Title: Salmo salar RS9 (40S ribosomal protein S9) [B5X8X7]

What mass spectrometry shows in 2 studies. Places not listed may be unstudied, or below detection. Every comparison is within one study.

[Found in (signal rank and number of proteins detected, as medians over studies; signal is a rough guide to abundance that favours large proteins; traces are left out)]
- pituitary gland — #110 of 9400 (1 study)
- telencephalon — #380 of 9700 (1 study)
- optic tectum — #1100 of 9400 (1 study)
- skin mucus — #440 of 860 (1 study)
- cerebellum — #1500 of 9300 (1 study)
- medulla oblongata — #1800 of 9100 (1 study)